## Pseudomonas aeruginosa PA14 proteome at 6 hours versus 1 hour of growth in liquid culture (rows 1–429 of 859)

Pseudomonas aeruginosa PA14 was grown in liquid culture and whole-cell proteomes were compared between 6 hours and 1 hour of growth. By 6 hours the culture is approaching high density, when quorum sensing switches on many virulence-related genes. The study asks how tRNA modification programs line up with such shifts in gene expression.

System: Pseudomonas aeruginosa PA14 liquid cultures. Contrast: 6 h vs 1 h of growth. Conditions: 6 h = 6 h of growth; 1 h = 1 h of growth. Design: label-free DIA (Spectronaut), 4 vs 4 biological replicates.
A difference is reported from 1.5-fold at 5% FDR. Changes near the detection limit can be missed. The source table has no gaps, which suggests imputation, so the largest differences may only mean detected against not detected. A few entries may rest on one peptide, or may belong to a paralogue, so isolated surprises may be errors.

Of 3779 proteins tested, 444 were higher and 415 lower in “6 h” than in “1 h”.

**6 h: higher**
PA14_10540: 24×, 4/4 agree; PA14_06740: 21×, 4/4 agree; PA14_51460: 19×, 4/4 agree; PA14_39970: 15×, 4/4 agree; PA14_19650 (Putative membrane protein): 13×, 4/4 agree; PA14_39945: 13×, 4/4 agree; ureD (Urease accessory protein UreD) [Q02FF5]: 12×, 4/4 agree; PA14_27650 (Mu-like prophage I protein): 12×, 4/4 agree; PA14_09490: 11×, 4/4 agree; PA14_56990 (Chromosome partitioning protein ParB): 9.8×, 4/4 agree; PA14_09440: 9.7×, 4/4 agree; PA14_51410: 8.5×, 4/4 agree; PA14_17480: 8.2×, 4/4 agree; PA14_09410: 7.9×, 4/4 agree; PA14_09480: 7.7×, 4/4 agree; PA14_47070 (Heme-binding protein): 7.2×, 4/4 agree; PA14_68940 (Uncharacterized protein): 7.2×, 4/4 agree; PA14_64520 (ferroxidase): 7×, 4/4 agree; PA14_51430: 6.9×, 4/4 agree; PA14_16800 (Putative efflux transmembrane protein): 6.3×, 4/4 agree; PA14_09420: 6.2×, 4/4 agree.
PA14_20900 (Putative MFS transporter): 6.1×, 4/4 agree; PA14_44470: 5.8×, 4/4 agree; PA14_51420: 5.7×, 4/4 agree; PA14_09400: 5.6×, 4/4 agree; PA14_46910: 5.6×, 4/4 agree; PA14_46280 (Uncharacterized protein): 5.6×, 4/4 agree; PA14_17490: 5.5×, 4/4 agree; PA14_51390: 5.5×, 4/4 agree; PA14_20320: 5.4×, 4/4 agree; PA14_10550: 5.2×, 4/4 agree; PA14_38430: 5.2×, 4/4 agree; spuD (Putrescine-binding periplasmic protein SpuD) [Q02UB7]: 5×, 4/4 agree; PA14_58515 (Putative allophanate hydrolase subunit 2): 5×, 4/4 agree; PA14_36310: 5×, 4/4 agree; PA14_06810: 5×, 4/4 agree; PA14_24650: 5×, 4/4 agree; PA14_09450: 4.9×, 4/4 agree; PA14_59630 (Pesticin C-terminal domain-containing protein): 4.9×, 4/4 agree; PA14_51360: 4.9×, 4/4 agree; PA14_22480 (3-phosphoglycerate kinase): 4.9×, 4/4 agree; PA14_09700: 4.8×, 4/4 agree.
PA14_56090 (Transmembrane protein): 4.7×, 4/4 agree; PA14_10560 (DUF934 domain-containing protein): 4.7×, 4/4 agree; PA14_70040: 4.7×, 4/4 agree; PA14_71530: 4.7×, 4/4 agree; PA14_48590 (Methyltransferase domain-containing protein): 4.6×, 4/4 agree; PA14_52790: 4.2×, 4/4 agree; PA14_58810 (Cobalt transport protein CbiM): 4.2×, 4/4 agree; PA14_33160 (Uncharacterized protein PA14_33160) [Q02MN4]: 4.2×, 4/4 agree; PA14_22450: 4.1×, 4/4 agree; PA14_37770 (Putative hydrolase): 4.1×, 4/4 agree; lasB (Elastase) [Q02RJ6]: 4.1×, 4/4 agree; PA14_14390 (Putative ABC-type transport protein, periplasmic c): 4.1×, 4/4 agree; PA14_28930 (Cyclic nucleotide-binding domain-containing protein): 4.1×, 4/4 agree; PA14_21020 (Putative non-ribosomal peptide synthetase): 4.1×, 4/4 agree; PA14_54540 (Tripartite tricarboxylate transporter substrate binding protein): 4.1×, 4/4 agree; PA14_22120 (Tape measure protein N-terminal domain-containing protein): 4×, 4/4 agree; PA14_21000 (Phthiocerol/phthiodiolone dimycocerosyl transferase): 4×, 4/4 agree; PA14_59845 (DUF2845 domain-containing protein): 3.8×, 4/4 agree; PA14_06830: 3.8×, 4/4 agree; fabH (Beta-ketoacyl-[acyl-carrier-protein] synthase III) [Q02QG7]: 3.8×, 4/4 agree; PA14_51380: 3.8×, 4/4 agree.
PA14_32985: 3.7×, 4/4 agree; PA14_58510 (Putative transcriptional regulator, AsnC family): 3.7×, 4/4 agree; PA14_45110: 3.7×, 4/4 agree; PA14_51920 (Acylphosphatase): 3.7×, 4/4 agree; PA14_58850 (MOSC domain-containing protein): 3.7×, 4/4 agree; PA14_72500 (DUF2782 domain-containing protein): 3.7×, 4/4 agree; phzB2 (Phenazine biosynthesis protein PhzB 2) [Q02L47]: 3.6×, 4/4 agree; PA14_48200 (Enoyl-CoA hydratase EchA19): 3.6×, 4/4 agree; PA14_01810 (2-oxoglutarate-dependent ethylene/succinate-forming enzyme): 3.6×, 4/4 agree; PA14_51350: 3.6×, 4/4 agree; PA14_01620: 3.5×, 4/4 agree; PA14_44170 (Multifunctional fatty acid oxidation complex subunit alpha): 3.5×, 4/4 agree; PA14_19120: 3.5×, 4/4 agree; cpbD (Chitin-binding protein CbpD) [Q02I11]: 3.5×, 4/4 agree; PA14_06720: 3.5×, 4/4 agree; PA14_44340: 3.4×, 4/4 agree; PA14_68470 (Carbon storage regulator): 3.4×, 4/4 agree; PA14_19110: 3.4×, 4/4 agree; PA14_00650 (Cupin domain-containing protein): 3.4×, 4/4 agree; PA14_48600 (Putative AMP-binding enzyme): 3.3×, 4/4 agree; PA14_48560 (Phytanoyl-CoA dioxygenase family protein): 3.3×, 4/4 agree.
PA14_69780 (YjbQ family protein): 3.3×, 4/4 agree; PA14_04090: 3.3×, 4/4 agree; PA14_06040 (Retropepsin-like aspartic endopeptidase domain-containing protein): 3.3×, 4/4 agree; PA14_42860 (Bacteriohemerythrin) [Q02KG3]: 3.3×, 4/4 agree; PA14_08300: 3.2×, 4/4 agree; PA14_33000: 3.2×, 4/4 agree; PA14_24050: 3.2×, 4/4 agree; PA14_29850: 3.2×, 4/4 agree; PA14_13720 (Zinc-binding protein): 3.2×, 4/4 agree; PA14_46320: 3.2×, 4/4 agree; PA14_55810 (Putative two-component response regulator): 3.1×, 4/4 agree; PA14_24480: 3.1×, 4/4 agree; PA14_71000 (Putative lycine betaine/L-proline ABC transporter, ATP-binding subunit): 3.1×, 4/4 agree; PA14_09160: 3.1×, 4/4 agree; PA14_05510 (UPF0312 protein PA14_05510) [Q02TY9]: 3.1×, 4/4 agree; PA14_00760 (Transmembrane protein): 3.1×, 4/4 agree; PA14_71030 (Putative glycine betaine/L-proline ABC transporter, periplasmic component): 3×, 4/4 agree; PA14_04330 (Putative integral membrane protein): 3×, 4/4 agree; PA14_28730 (Putative transcriptional regulator): 3×, 4/4 agree; dppA3 (Di/tripeptide-binding protein 3) [A0A0H2ZGN2]: 3×, 4/4 agree; PA14_20960 (Putativ isomerase): 3×, 4/4 agree.
PA14_48115: 3×, 4/4 agree; PA14_73140 (Putative cyclopropan-fatty-acyl-phospholipid synthase): 3×, 4/4 agree; PA14_46370 (histidine kinase): 2.9×, 4/4 agree; PA14_54570 (DUF112 domain-containing protein): 2.9×, 4/4 agree; metE (5-methyltetrahydropteroyltriglutamate--homocysteine methyltransferase) [Q02L76]: 2.9×, 4/4 agree; PA14_64390: 2.9×, 4/4 agree; PA14_16140 (DUF2170 family protein): 2.9×, 4/4 agree; dppA4 (Di/tripeptide-binding protein 4) [A0A0H2ZGV7]: 2.9×, 4/4 agree; PA14_72640 (Putative ABC transporter, periplasmic binding protein): 2.9×, 4/4 agree; pqsH (2-heptyl-3-hydroxy-4(1H)-quinolone synthase) [Q02N79]: 2.9×, 4/4 agree; PA14_69990: 2.9×, 4/4 agree; eco (Ecotin) [Q02NQ8]: 2.9×, 4/4 agree; tusA (Sulfur carrier protein TusA) [Q02K47]: 2.8×, 4/4 agree; dppB (Di/tripeptide transport system permease protein DppB) [A0A0H2ZGW7]: 2.8×, 4/4 agree; ureB (Urease subunit beta) [Q02FF2]: 2.8×, 4/4 agree; PA14_13240: 2.8×, 4/4 agree; dppF (Di/tripeptide transport ATP-binding protein DppF) [A0A0H2ZH52]: 2.7×, 4/4 agree; PA14_69870: 2.7×, 4/4 agree; PA14_20530 (Uncharacterized protein): 2.7×, 4/4 agree; PA14_24020: 2.7×, 4/4 agree; PA14_21175 (Putative ABC-type phosphate/phosphonate transport system, periplasmic component): 2.7×, 4/4 agree.
PA14_24440 (Putative lipoprotein): 2.7×, 4/4 agree; PA14_38440: 2.7×, 4/4 agree; PA14_20840 (DUF2804 domain-containing protein): 2.7×, 4/4 agree; PA14_60700: 2.7×, 4/4 agree; PA14_06840: 2.7×, 4/4 agree; PA14_72540 (Vitamin B12-dependent ribonucleotide reductase): 2.7×, 4/4 agree; PA14_58410 (Putative outer membrane porin): 2.7×, 4/4 agree; PA14_23010: 2.6×, 4/4 agree; PA14_01730 (ADP/GDP-polyphosphate phosphotransferase): 2.6×, 4/4 agree; PA14_56510 (Lipid/polyisoprenoid-binding YceI-like domain-containing protein): 2.6×, 4/4 agree; PA14_19700 (Putative class II aldolase/adducin domain protein): 2.6×, 4/4 agree; PA14_09610 (Metallo-beta-lactamase domain-containing protein): 2.6×, 4/4 agree; PA14_48620 (Putative clavaminic acid synthetase): 2.6×, 4/4 agree; PA14_48610 (asparagine synthase (glutamine-hydrolyzing)): 2.6×, 4/4 agree; PA14_29180 (Putative transcriptional regulator, AraC family): 2.6×, 4/4 agree; PA14_36520 (Hemerythrin-like domain-containing protein): 2.5×, 4/4 agree; PA14_42140 (Putative transglutaminase-like domain protein): 2.5×, 4/4 agree; PA14_41150 (Putative permease of ABC transporter): 2.5×, 4/4 agree; PA14_44360: 2.5×, 4/4 agree; PA14_61530: 2.5×, 4/4 agree; PA14_49850 (PA1123-like domain-containing protein): 2.5×, 4/4 agree.
PA14_00860 (Putative ATP-binding component of ABC transporter): 2.5×, 4/4 agree; PA14_66630: 2.5×, 4/4 agree; PA14_46740 (YbaK/aminoacyl-tRNA synthetase-associated domain-containing protein): 2.5×, 4/4 agree; PA14_46620 (Putative pyridine nucleotide-disulphide oxidoreductase): 2.5×, 4/4 agree; tsaC (Threonylcarbamoyl-AMP synthase) [Q02V59]: 2.5×, 4/4 agree; PA14_46970: 2.5×, 4/4 agree; PA14_50520: 2.5×, 4/4 agree; PA14_20970: 2.5×, 4/4 agree; PA14_68080 (Putative amino acid ABC transporter, permease protein): 2.4×, 4/4 agree; PA14_01600: 2.4×, 4/4 agree; PA14_00980 (FHA domain-containing protein): 2.4×, 4/4 agree; PA14_59830 (DNA 3'-5' helicase): 2.4×, 4/4 agree; PA14_16260 (Putative oxidoreductase, FAD/FMN-binding): 2.4×, 4/4 agree; PA14_20720: 2.4×, 4/4 agree; PA14_68900: 2.4×, 4/4 agree; PA14_38460: 2.4×, 4/4 agree; PA14_16680 (Pilin assembly protein): 2.4×, 4/4 agree; PA14_09520: 2.3×, 4/4 agree; PA14_13650 (Putative sugar phosphatase): 2.3×, 4/4 agree; PA14_18100 (Uncharacterized protein): 2.3×, 4/4 agree; PA14_55840 (DUF3613 domain-containing protein): 2.3×, 4/4 agree.
PA14_37745 (Probable carbamoyl transferase): 2.3×, 4/4 agree; PA14_03950: 2.3×, 4/4 agree; PA14_53970 (aconitate hydratase): 2.3×, 4/4 agree; PA14_35810 (Phage Gp37/Gp68 family protein): 2.3×, 4/4 agree; PA14_48090: 2.3×, 4/4 agree; PA14_06750: 2.3×, 4/4 agree; PA14_61650: 2.3×, 4/4 agree; PA14_01640 (Putative transcriptional regulator, LysR family): 2.3×, 4/4 agree; PA14_54630 (Cyclohexane-1-carbonyl-CoA dehydrogenase): 2.3×, 4/4 agree; PA14_27580 (Putative glutathione S-transferase): 2.3×, 4/4 agree; PA14_57490 (UPF0102 protein PA14_57490) [Q02H16]: 2.3×, 4/4 agree; PA14_38480: 2.3×, 4/4 agree; PA14_40200 (Putative exported oxidoreductase): 2.2×, 4/4 agree; PA14_36320: 2.2×, 4/4 agree; PA14_14250 (SRPBCC family protein): 2.2×, 4/4 agree; tis1 (Immune protein Tis1) [A0A0H2ZKA1]: 2.2×, 4/4 agree; kynB (Kynurenine formamidase) [Q02LM8]: 2.2×, 4/4 agree; PA14_70360 (DUF4124 domain-containing protein): 2.2×, 4/4 agree; PA14_00480 (DUF1161 domain-containing protein): 2.2×, 4/4 agree; PA14_15030: 2.2×, 4/4 agree; PA14_11280 (Putative lipoprotein): 2.2×, 4/4 agree.
cas6f (CRISPR-associated endonuclease Cas6/Csy4) [Q02MM2]: 2.2×, 4/4 agree; PA14_43520 (DUF4892 domain-containing protein): 2.2×, 4/4 agree; PA14_21130 (Putative outer membrane lipoprotein): 2.1×, 4/4 agree; PA14_48040: 2.1×, 4/4 agree; PA14_16660: 2.1×, 4/4 agree; PA14_13190 (PIN domain-containing protein): 2.1×, 4/4 agree; PA14_06670: 2.1×, 4/4 agree; PA14_00210 (Putative lysin domain): 2.1×, 4/4 agree; PA14_72380: 2.1×, 4/4 agree; PA14_09960 (Putative transcriptional regulator): 2.1×, 4/4 agree; PA14_00820 (Glycine zipper domain-containing protein): 2.1×, 4/4 agree; PA14_56040 (Putative deacetylase): 2.1×, 4/4 agree; PA14_05990: 2.1×, 4/4 agree; PA14_15770 (NGG1p interacting factor NIF3): 2.1×, 4/4 agree; PA14_35530: 2.1×, 4/4 agree; PA14_49280 (Probable transglycolase): 2.1×, 4/4 agree; PA14_14080: 2.1×, 4/4 agree; PA14_51090 (Probable short-chain dehydrogenase): 2.1×, 4/4 agree; PA14_35520: 2.1×, 4/4 agree; dtd (D-aminoacyl-tRNA deacylase) [Q02ET8]: 2.1×, 4/4 agree; PA14_34820 (Putative regulatory protein): 2×, 4/4 agree.
PA14_35170: 2×, 4/4 agree; PA14_06030 (Putative 1-acyl-sn-glycerol-3-phosphate acyltransferase): 2×, 4/4 agree; PA14_03150 (Putative membrane protein): 2×, 4/4 agree; PA14_25220 (Peptidoglycan-binding protein CsiV): 2×, 4/4 agree; PA14_60490 (Putative cytochrome c): 2×, 4/4 agree.

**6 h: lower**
PA14_19590: 110×, 4/4 agree; PA14_53430: 37×, 4/4 agree; PA14_16010 (Putative ong-chain acyl-CoA thioester hydrolase): 28×, 4/4 agree; PA14_37070 (Putative phosphoadenosine phosphosulfate sulfotransferase): 25×, 4/4 agree; PA14_26210: 19×, 4/4 agree; rpmA (Large ribosomal subunit protein bL27) [Q02GB0]: 15×, 4/4 agree; PA14_45920 (Putative periplasmic protein): 14×, 4/4 agree; PA14_19490: 13×, 4/4 agree; PA14_70180: 9.1×, 4/4 agree; PA14_28490 (Putative membrane protein): 8.7×, 4/4 agree; PA14_13450: 8.5×, 4/4 agree; PA14_27370: 8.5×, 4/4 agree; PA14_62330: 7×, 4/4 agree; PA14_36180 (Putative transcriptional regulator, LysR family): 7×, 4/4 agree; PA14_44311 (Thioester reductase (TE) domain-containing protein): 6.9×, 4/4 agree; PA14_56920: 6.6×, 4/4 agree; rpsR (Small ribosomal subunit protein bS18) [Q02F84]: 6.4×, 4/4 agree; dctA2 (C4-dicarboxylate transport protein 2) [Q02J03]: 6.3×, 4/4 agree; rpsT (Small ribosomal subunit protein bS20) [Q02GB4]: 6.2×, 4/4 agree; PA14_10230: 6.2×, 4/4 agree; speH (S-adenosylmethionine decarboxylase proenzyme) [Q02FP9]: 6.1×, 4/4 agree; PA14_49990 (Transcriptional regulator SutA RNAP-binding domain-containing protein): 6.1×, 4/4 agree; PA14_07900 (Putative permease of ABC transporter): 5.7×, 4/4 agree.
rplW (Large ribosomal subunit protein uL23) [Q02T78]: 5.4×, 4/4 agree; queC (7-cyano-7-deazaguanine synthase) [Q02ID8]: 5.2×, 4/4 agree; nqrB (Na(+)-translocating NADH-quinone reductase subunit B) [Q02PG2]: 5×, 4/4 agree; tatB (Sec-independent protein translocase protein TatB) [Q02EU8]: 4.8×, 4/4 agree; PA14_11140 (Putative nonribosomal peptide synthetase): 4.7×, 4/4 agree; PA14_64190: 4.6×, 4/4 agree; PA14_60530 (UPF0114 protein PA14_60530) [Q02GA3]: 4.6×, 4/4 agree; rpmF (Large ribosomal subunit protein bL32) [Q02PD3]: 4.5×, 4/4 agree; PA14_09370 (Putative membrane protein): 4.4×, 4/4 agree; PA14_59790: 4.4×, 4/4 agree; PA14_63120: 4.3×, 4/4 agree; rplI (Large ribosomal subunit protein bL9) [Q02F86]: 4.3×, 4/4 agree; PA14_55580: 4.3×, 4/4 agree; PA14_51680: 4.2×, 4/4 agree; PA14_43870 (Biotin protein ligase C-terminal domain-containing protein): 4.1×, 4/4 agree; PA14_64100: 4.1×, 4/4 agree; PA14_21760: 4×, 4/4 agree; PA14_17120: 4×, 4/4 agree; PA14_19660: 3.9×, 4/4 agree; rplS (Large ribosomal subunit protein bL19) [Q02RL5]: 3.8×, 4/4 agree; PA14_05020 (Uncharacterized protein): 3.8×, 4/4 agree; hfq (RNA-binding protein Hfq) [Q02F74]: 3.8×, 4/4 agree; rplU (Large ribosomal subunit protein bL21) [Q02GA9]: 3.7×, 4/4 agree.
rplO (Large ribosomal subunit protein uL15) [Q02T61]: 3.7×, 4/4 agree; PA14_45940: 3.7×, 4/4 agree; PA14_09350: 3.7×, 4/4 agree; PA14_58030: 3.6×, 4/4 agree; PA14_00800 (Putative nucleic-acid-binding protein): 3.6×, 4/4 agree; PA14_50700: 3.6×, 4/4 agree; PA14_04710 (Lipoprotein): 3.5×, 4/4 agree; trhO (tRNA uridine(34) hydroxylase) [Q02I17]: 3.5×, 4/4 agree; PA14_53840 (DUF3509 domain-containing protein): 3.5×, 4/4 agree; PA14_13000 (Probable transcriptional regulator): 3.5×, 4/4 agree; PA14_31290: 3.5×, 4/4 agree; PA14_72320 (Putative spore maturation protein): 3.5×, 4/4 agree; rplT (Large ribosomal subunit protein bL20) [Q02NN8]: 3.5×, 4/4 agree; rplL (Large ribosomal subunit protein bL12) [Q02T88]: 3.5×, 4/4 agree; rplF (Large ribosomal subunit protein uL6) [Q02T65]: 3.4×, 4/4 agree; PA14_09320: 3.4×, 4/4 agree; grpE (Protein GrpE) [Q02FR0]: 3.4×, 4/4 agree; PA14_37560: 3.4×, 4/4 agree; rplD (Large ribosomal subunit protein uL4) [Q02T79]: 3.4×, 4/4 agree; PA14_52770: 3.3×, 4/4 agree; PA14_22190 (Uncharacterized protein): 3.3×, 4/4 agree; PA14_64000 (Putative translation initiation factor SUI1): 3.3×, 4/4 agree; PA14_09300: 3.1×, 4/4 agree.
PA14_40260 (Bacterial Ig domain-containing protein): 3.1×, 4/4 agree; rimP (Ribosome maturation factor RimP) [Q02FS6]: 3×, 4/4 agree; PA14_21830 (DUF1232 domain-containing protein): 3×, 4/4 agree; rpsU (Small ribosomal subunit protein bS21) [Q02TI4]: 3×, 4/4 agree; rpsM (Small ribosomal subunit protein uS13) [Q02T58]: 3×, 4/4 agree; PA14_40560 (DUF3509 domain-containing protein): 3×, 4/4 agree; PA14_20590: 3×, 4/4 agree; PA14_21850 (Putative transcriptional regulator): 3×, 4/4 agree; rpsE (Small ribosomal subunit protein uS5) [Q02T63]: 3×, 4/4 agree; PA14_51310: 2.9×, 4/4 agree; rpsH (Small ribosomal subunit protein uS8) [Q02T66]: 2.9×, 4/4 agree; rplA (Large ribosomal subunit protein uL1) [Q02T90]: 2.9×, 4/4 agree; PA14_68710: 2.9×, 4/4 agree; mdcC (Malonate decarboxylase acyl carrier protein) [Q02UM5]: 2.9×, 4/4 agree; PA14_07860: 2.9×, 4/4 agree; rpmB (Large ribosomal subunit protein bL28) [Q02E46]: 2.8×, 4/4 agree; PA14_62880: 2.8×, 4/4 agree; rplE (Large ribosomal subunit protein uL5) [Q02T68]: 2.8×, 4/4 agree; tsf (Elongation factor Ts) [Q02RC7]: 2.8×, 4/4 agree; PA14_62570: 2.8×, 4/4 agree; PA14_08620: 2.8×, 4/4 agree; truB (tRNA pseudouridine synthase B) [Q02FT0]: 2.8×, 4/4 agree; PA14_23680: 2.8×, 4/4 agree.
PA14_34460 (Putative alkylhydroperoxidase): 2.7×, 4/4 agree; PA14_28260 (Uncharacterized protein): 2.7×, 4/4 agree; PA14_09290: 2.7×, 4/4 agree; rpsF (Small ribosomal subunit protein bS6) [Q02F83]: 2.7×, 4/4 agree; PA14_03490 (Putative decarboxylase): 2.7×, 4/4 agree; PA14_09220: 2.7×, 4/4 agree; PA14_44050: 2.7×, 4/4 agree; rplR (Large ribosomal subunit protein uL18) [Q02T64]: 2.7×, 4/4 agree; PA14_03680: 2.7×, 4/4 agree; PA14_48400 (Uncharacterized protein): 2.7×, 4/4 agree; PA14_23360: 2.7×, 4/4 agree; rpsO (Small ribosomal subunit protein uS15) [Q02FT1]: 2.7×, 4/4 agree; PA14_14610: 2.7×, 4/4 agree; PA14_43890 (Putative thioesterase): 2.7×, 4/4 agree; PA14_61680: 2.6×, 4/4 agree; rpsN (Small ribosomal subunit protein uS14) [Q02T67]: 2.6×, 4/4 agree; rplK (Large ribosomal subunit protein uL11) [Q02T91]: 2.6×, 4/4 agree; rnfG (Ion-translocating oxidoreductase complex subunit G) [Q02QY2]: 2.6×, 4/4 agree; PA14_17630: 2.6×, 4/4 agree; PA14_50640 (Uncharacterized protein): 2.6×, 4/4 agree; PA14_44060: 2.6×, 4/4 agree; rplP (Large ribosomal subunit protein uL16) [Q02T73]: 2.6×, 4/4 agree; PA14_71650: 2.6×, 4/4 agree.
PA14_58060: 2.5×, 4/4 agree; hscB (Co-chaperone protein HscB homolog) [Q02RW5]: 2.5×, 4/4 agree; PA14_34490 (Putative acyl-CoA dehydrogenase): 2.5×, 4/4 agree; rpmC (Large ribosomal subunit protein uL29) [Q02T72]: 2.5×, 4/4 agree; PA14_34870: 2.5×, 4/4 agree; pyrC (Dihydroorotase) [Q02QZ8]: 2.5×, 4/4 agree; rpsB (Small ribosomal subunit protein uS2) [Q02RC8]: 2.5×, 4/4 agree; PA14_29280: 2.5×, 4/4 agree; PA14_31810: 2.5×, 4/4 agree; PA14_41090: 2.5×, 4/4 agree; rpmJ1 (Large ribosomal subunit protein bL36A) [Q02T59]: 2.5×, 4/4 agree; PA14_05280 (Putative pre-16S rRNA nuclease) [Q02U08]: 2.5×, 4/4 agree; pchE (Pyochelin synthetase PchE) [A0A0H2ZGB9]: 2.5×, 4/4 agree; PA14_62900: 2.5×, 4/4 agree; PA14_53300 (Thioredoxin peroxidase): 2.5×, 4/4 agree; PA14_27490 (Uncharacterized protein): 2.4×, 4/4 agree; frr (Ribosome-recycling factor) [Q02RC5]: 2.4×, 4/4 agree; rnfB (Ion-translocating oxidoreductase complex subunit B) [Q02QX9]: 2.4×, 4/4 agree; PA14_61040: 2.4×, 4/4 agree; rplN (Large ribosomal subunit protein uL14) [Q02T70]: 2.4×, 4/4 agree; hutU (Urocanate hydratase) [Q02ER6]: 2.4×, 4/4 agree; dxr (1-deoxy-D-xylulose 5-phosphate reductoisomerase) [Q02RC2]: 2.3×, 4/4 agree; PA14_35460 (Putative sodium/alanine symporter): 2.3×, 4/4 agree.
rpsL (Small ribosomal subunit protein uS12) [Q02T85]: 2.3×, 4/4 agree; rpsQ (Small ribosomal subunit protein uS17) [Q02T71]: 2.3×, 4/4 agree; rpsJ (Small ribosomal subunit protein uS10) [Q02T81]: 2.3×, 4/4 agree; PA14_08820: 2.3×, 4/4 agree; PA14_68440 (Putative oxidoreductase, molybdopterin-binding): 2.3×, 4/4 agree; PA14_23590 (Putative transcriptional regulator): 2.3×, 4/4 agree; rimO (Ribosomal protein uS12 methylthiotransferase RimO) [Q02I76]: 2.3×, 4/4 agree; rpsG (Small ribosomal subunit protein uS7) [Q02T84]: 2.3×, 4/4 agree; ndk (Nucleoside diphosphate kinase) [Q02RW1]: 2.3×, 4/4 agree; PA14_71900 (YjiS-like domain-containing protein): 2.2×, 4/4 agree; PA14_65160 (Putative membrane protein): 2.2×, 4/4 agree; PA14_43910 (DUF599 family protein): 2.2×, 4/4 agree; rplB (Large ribosomal subunit protein uL2) [Q02T77]: 2.2×, 4/4 agree; atpC (ATP synthase epsilon chain) [Q02DF5]: 2.2×, 4/4 agree; PA14_41590: 2.2×, 4/4 agree; PA14_67900 (DUF2164 domain-containing protein): 2.2×, 4/4 agree; PA14_28660: 2.2×, 4/4 agree; PA14_63130 (DUF155 domain-containing protein): 2.2×, 4/4 agree; pyrF (Orotidine 5'-phosphate decarboxylase) [Q02P38]: 2.2×, 4/4 agree; fabV (Enoyl-[acyl-carrier-protein] reductase [NADH]) [Q02PB3]: 2.2×, 4/4 agree; PA14_15840 (L,D-TPase catalytic domain-containing protein): 2.2×, 4/4 agree; PA14_08160: 2.2×, 4/4 agree; rpsK (Small ribosomal subunit protein uS11) [Q02T57]: 2.2×, 4/4 agree.
PA14_25490 (Putative tolQ-type transport protein): 2.2×, 4/4 agree; rpsD (Small ribosomal subunit protein uS4) [Q02T56]: 2.2×, 4/4 agree; PA14_21650 (Uncharacterized protein): 2.2×, 4/4 agree; PA14_11960 (Phosphatidic acid phosphatase type 2/haloperoxidase domain-containing protein): 2.1×, 4/4 agree; PA14_61060: 2.1×, 4/4 agree; PA14_43710 (Putative methyl-accepting chemotaxis transducer): 2.1×, 4/4 agree; PA14_69820: 2.1×, 4/4 agree; PA14_61980 (Chromosome partitioning protein): 2.1×, 4/4 agree; PA14_42550: 2.1×, 4/4 agree; PA14_03870: 2.1×, 4/4 agree; rplJ (Large ribosomal subunit protein uL10) [Q02T89]: 2.1×, 4/4 agree; PA14_64090: 2.1×, 4/4 agree; PA14_42430: 2.1×, 4/4 agree; PA14_64590 (Putative MFS transporter): 2.1×, 4/4 agree; rpsC (Small ribosomal subunit protein uS3) [Q02T74]: 2.1×, 4/4 agree; PA14_42540: 2.1×, 4/4 agree; PA14_33600 (Putative iron-regulated membrane protein): 2.1×, 4/4 agree; PA14_08540 (Putative metallopeptidase): 2.1×, 4/4 agree; PA14_50510 (DUF2288 domain-containing protein): 2.1×, 4/4 agree; PA14_69200: 2.1×, 4/4 agree; pchF (Pyochelin synthetase PchF) [A0A0H2ZGJ4]: 2.1×, 4/4 agree; PA14_25660: 2×, 4/4 agree; PA14_47190: 2×, 4/4 agree.
rplM (Large ribosomal subunit protein uL13) [Q02H07]: 2×, 4/4 agree; PA14_50750 (30S ribosomal protein S3): 2×, 4/4 agree; PA14_38340 (Putative ring-cleaving dioxygenase): 2×, 4/4 agree; PA14_08710: 2×, 4/4 agree; PA14_51980 (Arsenate reductase): 2×, 4/4 agree; PA14_16710: 2×, 4/4 agree; PA14_57030 (Putative membrane protein): 2×, 4/4 agree; PA14_12900 (Histone-like protein HU form N): 2×, 4/4 agree; PA14_07355 (Carboxymuconolactone decarboxylase-like domain-containing protein): 2×, 4/4 agree; PA14_08420 (Putative HIT family protein): 2×, 4/4 agree; PA14_61770: 2×, 4/4 agree; hslU (ATP-dependent protease ATPase subunit HslU) [Q02EW3]: 2×, 4/4 agree; PA14_41050: 2×, 4/4 agree; atpF (ATP synthase subunit b) [Q02DF0]: 2×, 4/4 agree; rnhB (Ribonuclease HII) [Q02RB4]: 2×, 4/4 agree; PA14_17030: 2×, 4/4 agree; PA14_34520: 2×, 4/4 agree; PA14_64060: 2×, 4/4 agree; rplV (Large ribosomal subunit protein uL22) [Q02T75]: 2×, 4/4 agree; PA14_24675 (S-adenosylmethionine-dependent methyltransferase domain-containing protein): 2×, 4/4 agree; PA14_69010 (UPF0149 protein PA14_69010) [Q02ED9]: 2×, 4/4 agree; efp (Elongation factor P) [Q02P14]: 1.9×, 4/4 agree; PA14_14680: 1.9×, 4/4 agree.
PA14_22870 (Uncharacterized protein): 1.9×, 4/4 agree; PA14_19470: 1.9×, 4/4 agree; PA14_09340: 1.9×, 4/4 agree; PA14_17930: 1.9×, 4/4 agree; PA14_69970: 1.9×, 4/4 agree; rdgC (Recombination-associated protein RdgC) [Q02Q95]: 1.9×, 4/4 agree; PA14_39130: 1.9×, 4/4 agree.

Several ribosomal proteins (bL27, bS18, bS20, uL23, uS13, uL29) are lower at 6 hours, consistent with slower growth. The quorum-sensing-controlled chitin-binding protein CbpD and the urease accessory protein UreD are higher. Many of the largest changes involve proteins known only by locus tags.